== Fcgbp (Mucin-2), Mus musculus [E9Q9C6] ==

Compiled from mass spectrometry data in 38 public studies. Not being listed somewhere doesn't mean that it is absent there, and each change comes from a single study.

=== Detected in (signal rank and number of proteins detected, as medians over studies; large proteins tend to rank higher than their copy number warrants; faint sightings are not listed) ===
• feces (Mus musculus with microbial community)  #1 of 170 (1 study)
• feces (microbial community with Mus musculus)  #3 of 530 (2 studies)
• feces  #2 of 140 (1 study)
• colon  #34 of 3300 (6 studies, 15 to 620)
• proximal colon  #69 of 5900 (1 study)
• intestine  #88 of 6000 (4 studies, 47 to 130)
• intestinal crypts  #120 of 4100 (1 study)
• ileum (Mus musculus with Schistosoma mansoni)  #100 of 1100 (1 study)
• ileum  #150 of 1400 (2 studies, 140 to 160)
• intestinal epithelial cells  #360 of 7300 (1 study)
• thymus  #460 of 8000 (1 study)
• small intestine epithelium  #470 of 4900 (1 study)
• large intestine  #670 of 7300 (1 study)
• blood plasma  #290 of 1000 (4 studies, 160 to 360)
• synovial fluid  #540 of 2000 (1 study)
• alveolar type 2 cells  #820 of 3700 (1 study)
• small intestine  #800 of 2900 (2 studies, 190 to 1400)
• ear dermis  #730 of 2000 (1 study)
• back skin dermis  #780 of 1900 (1 study)
• tendon  #860 of 2300 (1 study)
• cortical cultures (Mus musculus with Human alphaherpesvirus 1)  #1700 of 4100 (1 study)
• cortical cultures  #1900 of 4200 (1 study)
• skeletal muscle  #2100 of 4100 (2 studies, 1800 to 2400)
• skin  #2500 of 5400 (2 studies, 1200 to 3900)
• stomach  #3400 of 7700 (1 study)

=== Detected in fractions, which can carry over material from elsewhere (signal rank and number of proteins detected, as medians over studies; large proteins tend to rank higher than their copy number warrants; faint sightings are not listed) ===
• bronchoalveolar lavage fluid, extracellular vesicles  #14 of 220 (1 study)
• intestinal organoids, mitochondria  #270 of 2700 (1 study)
• intestine, integral membranes  #330 of 1900 (1 study)
• pancreas, soluble fraction  #1000 of 4000 (1 study)

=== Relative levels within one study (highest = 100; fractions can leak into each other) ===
• large intestine 100, small intestine 34, skeletal muscle 28, bone marrow 11, down to stomach 11

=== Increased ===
• treated vs untreated, in proximal colon of mice: 1.8× (n=8)

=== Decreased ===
• DSS-induced colitis vs healthy control, in colon of adult C57BL/6 mice: 2.4× (n=2)
• wild-type Citrobacter rodentium infection vs uninfected, in intestinal epithelial cells isolated from the colon of mice: 2.8× (n=2)
• Cideb ASO vs control ASO, both on CDAHFD, in liver of mice fed a choline-deficient, L-amino acid-defined, high-fat diet: 1.5× (n=6)